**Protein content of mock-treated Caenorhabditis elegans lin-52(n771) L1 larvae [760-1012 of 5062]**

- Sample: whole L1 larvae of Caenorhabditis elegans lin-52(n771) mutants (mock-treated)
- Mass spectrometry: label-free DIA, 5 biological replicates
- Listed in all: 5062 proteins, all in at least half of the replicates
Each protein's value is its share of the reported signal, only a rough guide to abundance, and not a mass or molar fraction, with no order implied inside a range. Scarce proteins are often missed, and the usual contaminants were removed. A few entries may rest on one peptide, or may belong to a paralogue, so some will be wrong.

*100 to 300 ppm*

| Gene | Accession | Protein name |
| --- | --- | --- |
| abhd-11.2 | O45707 | ABHydrolase Domain containing homolog |
| acp-6 | Q9GUF2 | ACid Phosphatase family |
| acs-1 | Q9UAV8 | Fatty Acid CoA Synthetase family |
| aipl-1 | O17939 | AIP1 (Actin Interacting Protein 1) Like |
| alh-4 | O16518 | Aldehyde dehydrogenase |
| aly-2 | O62183 | Ref/ALY RNA export adaptor family |
| apm-3 | Q20736 | AdaPtin, Mu/medium chain (Clathrin associated complex) |
| aps-2 | Q19123 | AdaPtin, Small chain (Clathrin associated complex) |
| arx-3 | Q9U1R7 | ARp2/3 compleX component |
| asd-2 | G5EFF1 | RNA-binding protein asd-2 |
| atln-1 | Q9BMU4 | ATLastiN (Endoplasmic reticulum GTPase) related |
| B0511.6 | O61815 | RNA helicase |
| bbln-1 | Q18012 | Bublin coiled-coil protein |
| C05D9.3 | Q9GYK2 | Uncharacterized integrin beta-like protein C05D9.3 |
| C06E4.3 | O45709 | DeHydrogenases, Short chain |
| C07A12.7 | H2KYH5 | TOM1-like protein 2 |
| C11H1.9 | Q5WRP2 | CRAL-TRIO domain-containing protein |
| C18B2.4 | Q18075 | GRAM domain-containing protein |
| C26B9.5 | Q18198 | Serine protease K12H4.7 |
| C35A5.8 | Q18476 | Exportin-7 |
| C41G7.9 | B3WFW9 | TspO/MBR family protein |
| C42D4.1 | Q18577 | SXP/RAL-2 family protein Ani s 5-like cation-binding domain-containing protein |
| C43E11.9 | P91154 | 60S ribosome subunit biogenesis protein NIP7 homolog |
| C44C10.9 | Q18614 | CX domain-containing protein |
| C46C2.2 | Q18655 | Major facilitator superfamily (MFS) profile domain-containing protein |
| C46G7.2 | O02141 | Uncharacterized protein |
| C49C3.4 | Q9XUF9 | EGF-like domain-containing protein |
| C49H3.3 | Q9GYQ6 | UPF0642 protein YBL028C |
| C53H9.2 | O01826 | Large subunit GTPase 1 homolog |
| cah-4 | Q21614 | Carbonic AnHydrase |
| camt-1 | H2KY84 | Calmodulin-binding transcription activator homolog 1 |
| cas-1 | Q95YA9 | Adenylyl cyclase-associated protein |
| ccb-1 | O01661 | Calcium Channel, Beta subunit |
| ccdc-47 | Q23382 | CCDC (Human Coiled Coil Domain Containing) homolog |
| ccr-4 | G5EE09 | CCR (Yeast CCR4/NOT complex component) homolog |
| CD4.3 | O44159 | Small ribosomal subunit protein uS10 domain-containing protein |
| cdr-2 | G5ECX9 | CaDmium Responsive |
| CELE_D1022.4 | Q18926 | Dienelactone hydrolase domain-containing protein |
| CELE_F08F8.7 | Q95ZW2 | Ribulose-phosphate 3-epimerase |
| CELE_F08G12.2 | Q19211 | U5 small nuclear ribonucleoprotein 40 kDa protein |
| CELE_F09C3.2 | O17773 | Phosphoglycolate phosphatase |
| CELE_F17A9.4 | O16214 | NADH:flavin oxidoreductase/NADH oxidase N-terminal domain-containing protein |
| CELE_F18A11.5 | D2N112 | BTB domain-containing protein |
| CELE_F20D1.9 | Q20847 | SLC (SoLute Carrier) homolog |
| CELE_F21C10.7 | Q19663 | Ig-like domain-containing protein |
| CELE_F22B8.7 | O45394 | MOSC domain-containing protein |
| CELE_F26A3.1 | Q93595 | Lipid droplet-associated hydrolase |
| CELE_F35G12.12 | Q20058 | 26S proteasome non-ATPase regulatory subunit 5 |
| CELE_F38A5.2 | H2KZA2 | TraB domain-containing protein |
| CELE_F39H12.3 | Q20199 | RIIa domain-containing protein |
| CELE_F43C9.2 | Q20358 | EF-hand domain-containing protein |
| CELE_F44E7.9 | O16254 | Rab5-interacting protein |
| CELE_F46G10.1 | Q20476 | BTB domain-containing protein |
| CELE_F46H5.7 | H2L048 | AMPK1_CBM domain-containing protein |
| CELE_F48E8.3 | Q09567 | fumarate reductase (NADH) |
| CELE_F52B5.2 | Q20643 | Protein kinase domain-containing protein |
| CELE_F53B3.6 | Q20711 | RNA-binding protein 6 |
| CELE_F53F4.13 | Q20724 | Minor capsid protein |
| CELE_F54D5.4 | Q20770 | DUF19 domain-containing protein |
| CELE_H04M03.3 | Q9TYR0 | DeHydrogenases, Short chain |
| CELE_H34C03.2 | Q9TYY8 | Ubiquitin carboxyl-terminal hydrolase |
| CELE_K02B12.7 | P90904 | ADP-ribosylation factor GTPase-activating protein 1 |
| CELE_K02F2.5 | O44983 | Conserved secreted protein |
| CELE_K04C2.2 | Q21210 | DNA polymerase V |
| CELE_K06A9.1 | H2KZP5 | VWFA domain-containing protein |
| CELE_K11B4.1 | G5ECC9 | Ig-like domain-containing protein |
| CELE_K11G9.2 | Q23009 | Carboxylic ester hydrolase |
| CELE_M01G5.3 | O76687 | Transmembrane protein 120 homolog |
| CELE_R05A10.1 | H2L2J0 | Abnormal cell migration protein 18-like fibronectin type I domain-containing protein |
| CELE_R07E3.1 | Q21810 | Pept_C1 domain-containing protein |
| CELE_R10H10.3 | Q21916 | CUB domain-containing protein |
| CELE_R186.8 | Q7YTL0 | 39S ribosomal protein L33, mitochondrial |
| CELE_T10B5.3 | O76407 | Small-subunit processome Utp12 domain-containing protein |
| CELE_T10G3.3 | P92020 | Abnormal cell migration protein 18-like fibronectin type I domain-containing protein |
| CELE_T13H5.8 | Q95QB1 | Lipid scramblase CLPTM1L |
| CELE_T19B10.2 | Q22562 | DUF19 domain-containing protein |
| CELE_T20D3.2 | O01254 | DUF19 domain-containing protein |
| CELE_T20G5.9 | Q22615 | Partner of Y14 and mago |
| CELE_T22F3.2 | H2L010 | Ubiquitin carboxyl-terminal hydrolase 36 |
| CELE_T23B3.2 | P91491 | Plasma membrane proteolipid 3 |
| CELE_T23G11.7 | O45812 | Vacuolar protein sorting-associated protein VTA1 homolog |
| CELE_T24H7.2 | Q22758 | Hypoxia up-regulated protein 1 |
| CELE_T25G3.3 | Q22792 | 60S ribosomal export protein NMD3 |
| CELE_W04C9.4 | Q9TZE4 | Uncharacterized protein |
| CELE_W05B5.1 | F5GUG6 | Uncharacterized protein |
| CELE_W05H9.1 | L8E833 | Lysosome-Related Organelle protein |
| CELE_W07E6.2 | Q9TYV3 | NLE domain-containing protein |
| CELE_Y116A8C.27 | Q9U2U3 | ATP synthase mitochondrial F1 complex assembly factor 2 |
| CELE_Y32F6A.5 | G5EDP0 | Retinoid-inducible serine carboxypeptidase |
| CELE_Y34B4A.6 | Q95Y29 | DUF19 domain-containing protein |
| CELE_Y37E3.11 | Q9BKU2 | ethanolamine-phosphate cytidylyltransferase |
| CELE_Y45F10D.4 | O45948 | NIF system FeS cluster assembly NifU N-terminal domain-containing protein |
| CELE_Y47G6A.22 | Q8MXS8 | DeHydrogenases, Short chain |
| CELE_Y49E10.4 | Q9XTU8 | protein disulfide-isomerase |
| CELE_Y53C12B.1 | O18215 | U3 small nucleolar RNA-associated protein 13 C-terminal domain-containing protein |
| CELE_Y54E10A.6 | Q9N3F2 | B3/B4 tRNA-binding domain-containing protein |
| CELE_Y54E2A.4 | Q9XWI1 | Activating signal cointegrator 1 complex subunit 3 |
| CELE_Y54F10AR.1 | Q965T2 | Phosphatidylinositol transfer protein N-terminal domain-containing protein |
| CELE_Y54H5A.1 | Q9N393 | Glutamate-rich WD repeat-containing protein 1 |
| CELE_Y55F3AM.3 | Q9N368 | RRM domain-containing protein |
| CELE_Y56A3A.7 | A7DTF5 | Homeobox protein cut-like |
| CELE_Y75B8A.7 | Q9XW58 | U3 small nucleolar ribonucleoprotein protein MPP10 |
| CELE_Y76B12C.3 | Q9N4C6 | Selenoprotein F |
| CELE_Y82E9BR.14 | Q9BKS2 | Glycolipid transfer protein domain-containing protein |
| CELE_Y92H12BR.2 | Q9BPN9 | Chromatin target of PRMT1 protein C-terminal domain-containing protein |
| CELE_Y94H6A.5 | Q688Z3 | RNA helicase |
| CELE_ZC416.6 | O44183 | Peptidase M1 leukotriene A4 hydrolase/aminopeptidase C-terminal domain-containing protein |
| CELE_ZK1058.9 | C9IY21 | Uncharacterized protein |
| CELE_ZK1320.13 | Q5FC82 | Purkinje cell protein 4-like protein 1 |
| CELE_ZK1320.9 | Q09657 | Acetyl-CoA hydrolase |
| CELE_ZK6.11 | H2L0Q1 | CUB_2 domain-containing protein |
| cfim-1 | Q93716 | Cleavage Factor IM (CFIm) homolog |
| cnb-1 | H9G2Y1 | CalciNeurin B |
| cnt-2 | Q9XX14 | Arf-GAP with ANK repeat and PH domain-containing protein cnt-2 |
| col-10 | Q17460 | Cuticle collagen 10 |
| cpf-2 | O45577 | Cleavage and Polyadenylation Factor |
| cpt-1 | Q9U2F2 | Carnitine Palmitoyl Transferase |
| cpt-2 | G5ECS9 | Carnitine Palmitoyl Transferase |
| cyn-15 | Q9U1Q3 | CYclophyliN |
| cysl-4 | O16284 | Cysteine synthase |
| D2023.4 | O17731 | Thialysine N-epsilon-acetyltransferase |
| dbn-1 | Q9XUT0 | DreBriN 1/DreBriN-like (Where Drebrin is from Developmentally REgulated BRaIN protein) family homolog |
| dcap-1 | Q9N363 | mRNA-decapping enzyme 1 |
| ddx-15 | Q20875 | Pre-mRNA-splicing factor ATP-dependent RNA helicase ddx-15 |
| ddx-27 | Q95XM9 | DEAD boX helicase homolog |
| dgn-1 | Q22629 | DystroGlycaN |
| dhs-25 | Q19246 | DeHydrogenases, Short chain |
| dnj-11 | Q94216 | DNaJ domain (Prokaryotic heat shock protein) |
| dpf-5 | Q9TYX1 | Dipeptidyl Peptidase Four (IV) family |
| dpm-1 | Q9TYJ7 | Dolichol Phosphate Mannosyltransferase |
| drp-1 | Q8WQC9 | Dynamin-1-like protein drp-1 |
| dsc-4 | G5ECG7 | Microsomal triglyceride transfer protein homolog |
| dur-1 | Q7JLY3 | Dauer Up-Regulated |
| dyci-1 | O45087 | DYnein Chain, light Intermediate |
| eat-16 | O17589 | Regulator of G-protein signaling 7 |
| ech-4 | Q09603 | Enoyl-CoA Hydratase |
| ech-7 | Q9NEZ8 | Enoyl-CoA Hydratase |
| eif-2bdelta | G5EFF9 | Eukaryotic Initiation Factor |
| eif-3.I | Q965S8 | Eukaryotic translation initiation factor 3 subunit I |
| epn-1 | Q9BI72 | EPsiN (Endocytic protein) homolog |
| F40F8.1 | Q20230 | UMP-CMP kinase 2 |
| fat-2 | G5EGA5 | Delta(12) fatty acid desaturase fat-2 |
| fmo-2 | G5EBJ9 | Flavin-containing monooxygenase |
| gcsh-1 | O62122 | Glycine cleavage system H protein |
| gfat-1 | Q19130 | Glutamine-Fructose 6-phosphate AminoTransferase homolog |
| glrx-22 | Q3Y400 | Glutaredoxin domain-containing protein |
| grsp-4 | P91207 | Glycine Rich Secreted Protein |
| gst-39 | Q9NAB0 | Glutathione S-Transferase |
| gut-2 | P92022 | U6 snRNA-associated Sm-like protein LSm2 |
| him-4 | G5ED27 | High Incidence of Males (Increased X chromosome loss) |
| hpo-31 | Q93795 | CCA tRNA nucleotidyltransferase 1, mitochondrial |
| hrpf-2 | Q8MXR2 | HnRNP F homolog |
| hsp-12.1 | O01263 | Heat Shock Protein |
| hsp-43 | B0M0L8 | Heat Shock Protein |
| hum-4 | Q20456 | Heavy chain, Unconventional Myosin |
| iffb-1 | G5EGT7 | Eukaryotic translation initiation factor eIF5B |
| igcm-3 | Q22096 | ImmunoGlobulin-like Cell adhesion Molecule family |
| igeg-2 | Q20559 | IG (Immunoglobulin), EGF and transmmembrane domain |
| inx-15 | O61786 | Innexin |
| itsn-1 | Q9U2T9 | ITSN (Intersectin) family |
| itx-1 | A0A078BS63 | InTestinal NeureXin-like |
| kin-1 | P21137 | cAMP-dependent protein kinase catalytic subunit |
| lbp-3 | Q20222 | Fatty acid-binding protein homolog 3 |
| lec-4 | Q18625 | Galectin |
| let-413 | O61967 | Protein Scribble homolog let-413 |
| let-711 | Q20937 | CCR4-NOT transcription complex subunit let-711 |
| letm-1 | Q9XVL7 | LETM1 (Leucine zipper, EF-hand, TransMembrane mitochondrial protein) homolog |
| lntl-1 | H2KYP1 | LIN-24 (Twenty-four) Like |
| lpr-3 | G5EEA2 | LiPocalin-Related protein |
| lsm-6 | Q95XN6 | LSM Sm-like protein |
| marb-1 | Q20062 | Mitochondrial Associated RiBonuclease homolog |
| mcm-3 | Q9XVR7 | DNA helicase |
| mlck-1 | Q23260 | Myosin Light Chain Kinase related |
| mlp-1 | H2KZV8 | MLP/CRP family (Muscle LIM Protein/Cysteine-rich Protein) |
| moc-2 | Q23069 | MOlybdenum Cofactor biosynthesis |
| mop-25.2 | O18211 | MO25-like protein 2 |
| mpz-1 | G5EC55 | Multiple PDZ domain protein |
| mrck-1 | O01583 | Serine/threonine-protein kinase mrck-1 |
| mrpl-46 | C0VXV6 | Mitochondrial Ribosomal Protein, Large |
| mrpl-54 | O17839 | Mitochondrial Ribosomal Protein, Large |
| mrps-22 | Q9U3Q0 | Mitochondrial Ribosomal Protein, Small |
| mrps-26 | Q95QS3 | Mitochondrial Ribosomal Protein, Small |
| mrps-35 | Q9NEI6 | Mitochondrial Ribosomal Protein, Small |
| mrps-6 | O61791 | Mitochondrial Ribosomal Protein, Small |
| msra-1 | O02089 | Methionine Sulfoxide Reductase A |
| myo-6 | O62244 | MYOsin heavy chain structural genes |
| nasp-1 | Q17886 | Protein NASP homolog 1 |
| ncam-1 | Q19128 | Immunoglobulin domain-containing protein F02G3.1 |
| nex-2 | Q27512 | Annexin |
| ngp-1 | Q9XXN4 | Nucleolar GTP-binding protein 2 |
| nkat-3 | Q5FC69 | Nematode Kynurenine AminoTransferase |
| noah-2 | Q9XUE5 | NOmpA Homolog (Drosophila nompA: no mechanoreceptor potential A) |
| npp-1 | Q21295 | Nuclear Pore complex Protein |
| npp-16 | Q7K6X4 | Nuclear pore complex protein npp-16 |
| npp-7 | P91457 | Nuclear Pore complex Protein |
| nspc-17 | G5ECN6 | Nematode Specific Peptide family, group C |
| num-1 | Q9XTY6 | Numb-related protein 1 |
| nxf-1 | Q9XVS7 | Nuclear RNA export factor 1 |
| oxy-5 | A7DT45 | Uncharacterized protein |
| pabp-2 | Q93233 | PolyA Binding Protein (Nuclear) |
| pap-1 | Q9U2P3 | Poly-A Polymerase |
| pcp-3 | O02252 | Prolyl Carboxy Peptidase like |
| pcp-4 | Q9GRV9 | Prolyl Carboxy Peptidase like |
| pcyt-1 | P49583 | Putative choline-phosphate cytidylyltransferase |
| pdcd-2 | Q21826 | PDCD (Mammalian ProgrammeD Cell Death protein) homolog |
| pinn-1 | Q9N492 | Peptidyl-prolyl cis-trans isomerase |
| pinn-4 | Q9NAF9 | Peptidyl-prolyl cis-trans isomerase |
| plrg-1 | G5EEL2 | PLeiotropic ReGulator (Vertebrate) homolog |
| pqn-22 | H2KZA3 | Prion-like-(Q/N-rich)-domain-bearing protein |
| prdx-6 | Q8MXT1 | PeRoxireDoXin |
| prp-21 | G5ECL3 | Pre-RNA processing 21 |
| puf-9 | Q23191 | PUF (Pumilio/FBF) domain-containing |
| rab-6.1/rab-6.2 | P34213 | Ras-related protein rab-6.1 |
| ral-1 | H2L0Q6 | RAL (Ras-related GTPase) homolog |
| rap-2 | O17599 | RAP homolog (Vertebrate Rap GTPase family) |
| rbd-1 | Q9XU67 | RBD (RNA binding domain) protein |
| rpa-2 | Q95Y97 | Replication Protein A homolog |
| rpb-7 | Q9N3C9 | RNA Polymerase II (B) subunit |
| rskn-2 | Q18846 | Putative ribosomal protein S6 kinase alpha-2 |
| sdz-8 | P90780 | SKN-1 Dependent Zygotic transcript |
| slc-25a10 | G5EE96 | Mitochondrial dicarboxylate carrier |
| snap-1 | Q18921 | SNAP (Soluble NSF Attachment Protein) homolog |
| spat-2 | A0A1I6CM84 | Suppressor of PAr-Two defect |
| spds-1 | B4E3X6 | SPermiDine Synthase |
| spr-2 | Q18240 | Suppressor of presenilin-2 |
| sqt-3 | P08124 | Cuticle collagen 1 |
| stl-1 | H2FLJ1 | Stomatin-like protein stl-1 |
| swsn-3 | Q9BL39 | SWI/SNF nucleosome remodeling complex component |
| T27A8.3 | P50581 | Putative uncharacterized protein T27A8.3 |
| tag-123 | O17388 | Transmembrane 9 superfamily member |
| tatn-1 | Q93703 | Tyrosine aminotransferase |
| tiar-1 | Q95QV8 | Cytotoxic granule-associated RNA binding protein tiar-1 |
| trip-4 | G5EDK1 | ASC-1 |
| ttr-24 | Q9XXR4 | TransThyretin-Related family domain |
| ttr-45 | Q2EEM8 | TransThyretin-Related family domain |
| tufm-2 | G5EDF5 | Mitochondrial elongation factor Tu homologue |
| txl-1 | G5EES9 | ThioredoXin-Like |
| ubc-20 | Q9TZ69 | UBiquitin Conjugating enzyme |
| ubr-4 | A0A0S4XR36 | UBR E3 ubiquitin ligase homolog |
| ucr-2.3 | Q9TZ33 | Ubiquinol-Cytochrome c oxidoReductase complex |
| ufd-1 | Q19584 | Ubiquitin fusion degradation protein 1 homolog |
| ugt-23 | Q93242 | UDP-glucuronosyltransferase |
| unc-25 | G5EDB7 | Glutamic acid decarboxylase |
| unc-45 | G5EG62 | UNC-45 |
| unc-73 | O61528 | Guanine nucleotide exchange factor UNC-73A |
| wago-10 | Q9TXN7 | Piwi-like protein |
| xpo-1 | Q23089 | EXPOrtin (Nuclear export receptor) |
| xrn-1 | Q9BHK7 | 5'-3' exoribonuclease 1 |
| Y43F8C.13 | Q9XWN7 | Nucleoside hydrolase |
| ykt-6 | Q9TXZ9 | YKT6 (Yeast v-SNARE) homolog |
| yop-1 | Q9N4G8 | Receptor expression-enhancing protein |
| zbp-1 | K8FE02 | Zipcode Binding Protein homolog |
| zig-11 | Q9BPN5 | 2 (Zwei) IG domain protein |